**PHKA2 – Phosphorylase b kinase regulatory subunit alpha, liver isoform, Homo sapiens [P46019] (entries 1 to 177 of 354)**

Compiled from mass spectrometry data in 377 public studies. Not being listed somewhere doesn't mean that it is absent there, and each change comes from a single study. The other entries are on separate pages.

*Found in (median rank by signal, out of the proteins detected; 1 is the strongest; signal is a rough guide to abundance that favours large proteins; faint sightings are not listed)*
- HMy2.C1R cells	#480 of 7700 (1 study)
- melanoma	#470 of 7300 (1 study)
- myocardium	#390 of 2800 (1 study)
- CD4+ CAR-T cells	#900 of 5100 (1 study)
- blood	#830 of 3400 (1 study)
- hepatocytes	#940 of 3500 (7 studies, 870 to 1600)
- vertebra bone marrow	#1200 of 5400 (1 study)
- D283 Med cells	#1700 of 9600 (1 study)
- pelvis bone marrow	#1300 of 5500 (1 study)
- interventricular septum	#1300 of 5400 (1 study)
- blood neutrophils	#1200 of 4000 (7 studies, 420 to 2000)
- liver	#1300 of 4800 (18 studies, middle half 1200 to 1600)
- LGG275 astrocytoma cells	#1400 of 5300 (1 study)
- liver spheroids	#1600 of 5900 (1 study)
- primary hepatocytes	#1700 of 5400 (2 studies, 1500 to 1900)
- sperm	#1700 of 4500 (6 studies, 440 to 2800)
- HL-60 cells	#1900 of 5500 (2 studies, 660 to 3100)
- germinal vesicle oocytes	#1900 of 6000 (1 study)
- articular chondrocytes	#2100 of 7200 (1 study)
- skeletal muscle	#1700 of 4400 (4 studies, 760 to 3200)
- neutrophils	#1400 of 3100 (4 studies, 1300 to 1700)
- soleus muscle	#1600 of 3600 (1 study)
- AML cells	#1900 of 5400 (2 studies, 790 to 3100)
- cardiac microtissues	#1400 of 2800 (1 study)
- skull bone marrow	#1800 of 4300 (1 study)
- low-density neutrophils	#1600 of 3100 (1 study)
- OPM-2 cells	#2600 of 8100 (1 study)
- heart left ventricle	#2100 of 5500 (3 studies, 930 to 2600)
- adrenal gland	#2300 of 6300 (3 studies, 1700 to 3400)
- metastatic pancreatic ductal adenocarcinoma tumor	#2500 of 7000 (1 study)
- pancreas	#2400 of 6200 (3 studies, 2200 to 4100)
- HMC3 cells	#2700 of 8100 (2 studies, 2100 to 3200)
- HepG2 cells	#2700 of 7500 (12 studies, middle half 2000 to 4100)
- hepatocyte spheroids	#1800 of 3400 (2 studies, 1600 to 2100)
- blood platelets	#1900 of 3700 (2 studies, 1600 to 2200)
- macrophages	#2000 of 3900 (1 study)
- limbal epithelial stem cells	#2000 of 4100 (1 study)
- Purkinje cells	#1900 of 3400 (1 study)
- TEX cells	#2600 of 6800 (1 study)
- Ramos cells	#2600 of 6700 (2 studies, 1400 to 3900)
- SK-BR-3 cells	#2400 of 5600 (1 study)
- adipose tissue mast cells	#1800 of 3000 (1 study)
- pelvis	#2500 of 5400 (1 study)
- T-REx-293 cells	#3200 of 8900 (1 study)
- heart	#2200 of 4300 (2 studies, 1600 to 2900)
- enteroids	#2700 of 6300 (1 study)
- A-498 cells	#2900 of 7400 (1 study)
- intestinal epithelial cell monolayers	#2500 of 5500 (1 study)
- skin mast cells	#1800 of 2900 (1 study)
- BT-474 cells	#2700 of 6100 (3 studies, 2700 to 4400)
- Caco-2 cells	#2700 of 6000 (2 studies, 2000 to 3500)
- brain organoids (Homo sapiens with Oropouche virus)	#2500 of 5200 (1 study)
- left ventricle	#2500 of 5000 (5 studies, 940 to 3000)
- cultured adipocytes	#2700 of 6000 (1 study)
- RC-K8 cells	#3200 of 7800 (1 study)
- A549-ACE2 cells	#2900 of 6300 (1 study)
- brain	#2900 of 6300 (1 study)
- pancreatic islets	#3100 of 6900 (1 study)
- cerebral organoids	#3200 of 7500 (3 studies, 3000 to 3800)
- A549-ACE2 cells (Homo sapiens with Severe acute respiratory syndrome coronavirus 2)	#3000 of 6300 (1 study)
- A673 cells	#2900 of 5900 (2 studies, 2400 to 3400)
- Calu-3 cells (Homo sapiens with Severe acute respiratory syndrome coronavirus 2)	#3300 of 7400 (3 studies, 2400 to 4800)
- MDA-MB-468 cells	#3500 of 8200 (2 studies, 2800 to 4100)
- CD34+ bone marrow cells	#2500 of 4100 (1 study)
- AML blasts	#2900 of 5800 (2 studies, 2500 to 3400)
- OECM-1 cells	#3200 of 6700 (1 study)
- MM.1S cells	#3200 of 7000 (3 studies, 2200 to 4400)
- kidney	#3100 of 6400 (1 study)
- SCaBER cells	#2900 of 5400 (1 study)
- ML-2 cells	#3000 of 5800 (1 study)
- LP-1 cells	#3500 of 8100 (1 study)
- CD34+ hematopoietic stem/progenitor cells	#3300 of 7000 (1 study)
- exocrine pancreas	#3200 of 6700 (1 study)
- skull	#2600 of 4200 (2 studies, 2200 to 3000)
- substantia nigra	#2900 of 5200 (1 study)
- EOL-1 cells	#3100 of 5900 (1 study)
- subcutaneous adipose tissue	#2500 of 3900 (1 study)
- peripheral blood mononuclear cells	#3100 of 6100 (4 studies, 2700 to 3700)
- MFM223 and MDA-MB-231 cells	#3400 of 6900 (1 study)
- anterior lens capsule	#3000 of 5500 (1 study)
- kidney tubulointerstitium	#3300 of 6800 (1 study)
- vertebra	#3100 of 5700 (1 study)
- T47D cells	#3100 of 5700 (2 studies, 2600 to 3600)
- breast tumor	#3300 of 6700 (1 study)
- right atrium	#3000 of 5200 (2 studies, 2500 to 3400)
- bronchoalveolar lavage fluid	#2800 of 4600 (1 study)
- LNCaP cells	#3900 of 8800 (1 study)
- intestinal organoid monolayers (Homo sapiens with microbial community)	#3300 of 6300 (1 study)
- right atrial appendage	#2600 of 3900 (1 study)
- OCI-Ly1 cells	#3700 of 7900 (1 study)
- BT-20 cells	#3800 of 8100 (1 study)
- giant cell tumor of bone cells	#3500 of 7000 (1 study)
- iPSC-derived cardiomyocyte differentiation culture	#2800 of 4400 (1 study)
- head and neck squamous cell carcinoma tumor	#4100 of 9200 (1 study)
- testis	#3200 of 5700 (1 study)
- MIA PaCa-2 cells	#3500 of 7000 (3 studies, 3200 to 5200)
- RS4;11 cells	#3200 of 5800 (1 study)
- prostate cancer organoids	#3600 of 7100 (1 study)
- prefrontal cortex	#4000 of 8500 (1 study)
- ME-1 cells	#3300 of 5800 (1 study)
- skin	#3000 of 4700 (1 study)
- KBM-7 cells	#3800 of 7500 (1 study)
- monocyte-derived macrophages	#3300 of 5700 (3 studies, 1200 to 3800)
- cortical organoids	#3000 of 4800 (1 study)
- stem cell-derived cardiomyocyte aggregates	#2700 of 4000 (1 study)
- induced pluripotent stem cells	#3900 of 8000 (9 studies, middle half 3600 to 4800)
- MM6 cells	#3400 of 5900 (1 study)
- bone marrow mesenchymal stem cells	#3300 of 5500 (2 studies, 2600 to 3900)
- osteoblasts	#3700 of 7100 (1 study)
- U2OS cells	#3900 of 7600 (5 studies, 1500 to 4800)
- colorectal cancer organoids	#3500 of 6400 (1 study)
- MOLM-13 cells	#3900 of 7600 (2 studies, 3400 to 4300)
- HEK293 cells	#3800 of 7300 (15 studies, middle half 3600 to 4600)
- MDA-MB-231-LM2 cells	#3300 of 5600 (1 study)
- Mono-Mac-6 cells	#3400 of 6000 (1 study)
- K562 cells	#3800 of 7300 (9 studies, middle half 1900 to 4000)
- colon organoids	#3300 of 5400 (2 studies, 2200 to 4400)
- kidney cortex	#3500 of 6200 (1 study)
- U937 cells	#3400 of 5800 (5 studies, 1300 to 4400)
- SKM-1 cells	#3500 of 6000 (1 study)
- MCF7 and T47D cells	#3900 of 7400 (1 study)
- PLB-985 cells	#3500 of 5900 (1 study)
- MRC-5 cells	#3500 of 5900 (1 study)
- SUM159PT cells	#3400 of 5600 (1 study)
- pancreatic neuroendocrine neoplasm	#3800 of 7000 (1 study)
- NCI-H660 cells	#4400 of 9500 (1 study)
- MRC-5 cells (Homo sapiens with Simian adenovirus Y25 with Severe acute respiratory syndrome coronavirus 2)	#3500 of 5900 (1 study)
- iPSC-derived microglia	#3700 of 6700 (2 studies, 3400 to 4000)
- trophectoderm-like cells	#4300 of 8600 (1 study)
- osteosarcoma cells	#3900 of 7100 (1 study)
- differentiated neural progenitor cells	#3500 of 5900 (1 study)
- H1299 cells	#4000 of 7500 (2 studies, 2800 to 5100)
- 1321N1 cells	#4800 of 11000 (1 study)
- LM3 cells	#3400 of 5300 (1 study)
- skin tumor	#3700 of 6500 (1 study)
- COR-L24 cells	#4300 of 8500 (1 study)
- Calu-3 cells	#4000 of 7400 (2 studies, 3200 to 4900)
- aortic smooth muscle cells	#3400 of 5300 (1 study)
- Huh7 cells	#4100 of 7600 (7 studies, 3500 to 4900)
- Huh7 cells (Homo sapiens with SARS coronavirus)	#3800 of 6500 (1 study)
- midbrain organoids	#3700 of 6300 (1 study)
- RCC4 cells	#3800 of 6300 (1 study)
- mesenchymal stem cells	#4000 of 7200 (2 studies, 2800 to 5200)
- U1 cells (Homo sapiens with Human immunodeficiency virus 1)	#3800 of 6400 (1 study)
- iPSC-derived astrocytes (Homo sapiens with JC polyomavirus)	#4100 of 7600 (1 study)
- left atrium	#3500 of 5300 (1 study)
- SET-2 cells	#3700 of 5900 (1 study)
- liver metastasis	#4000 of 7000 (1 study)
- leukemic stem/progenitor cells	#4200 of 7800 (1 study)
- peripheral blood leukemia cells	#3600 of 5600 (1 study)
- KG-1 cells	#3700 of 6000 (1 study)
- HAP1 cells	#4100 of 7200 (7 studies, 1700 to 5200)
- synovial membrane	#4000 of 7000 (1 study)
- A375 cells	#4100 of 7200 (2 studies, 2200 to 6000)
- induced hepatocytes	#3700 of 5900 (1 study)
- tumor	#3800 of 6200 (1 study)
- medulloblastoma	#4300 of 8200 (1 study)
- NCI-H929 cells	#4400 of 8500 (1 study)
- SW1463 cells	#4500 of 8600 (1 study)
- Hep3B2.1-7 cells	#3900 of 6600 (1 study)
- PC-3 cells	#4400 of 8300 (2 studies, 4200 to 4700)
- glioma stem cells	#4100 of 7000 (1 study)
- pancreatic stroma	#3600 of 5300 (1 study)
- medulloblastoma tumor	#4400 of 8300 (1 study)
- NCI-H292 cells	#3800 of 6000 (1 study)
- ovarian tumor	#4600 of 8900 (1 study)
- SW620 cells	#4000 of 6800 (3 studies, 3900 to 5000)
- SNU-423 cells	#4000 of 6600 (1 study)
- VCaP cells	#4100 of 7100 (1 study)
- Huh7 cells (Homo sapiens with MERS coronavirus)	#4100 of 6900 (1 study)
- KG-1a cells	#3800 of 6000 (1 study)
- Merkel cell carcinoma xenograft tumor (Homo sapiens with Mus musculus)	#5100 of 11000 (1 study)
- thoracic aorta	#4100 of 6800 (1 study)
- naive T cells	#3700 of 5400 (1 study)
- Jurkat cells	#4200 of 7200 (8 studies, middle half 3300 to 5000)
- KM12SM cells	#4100 of 6700 (1 study)
- MCF7 cells	#4300 of 7500 (10 studies, middle half 3300 to 5000)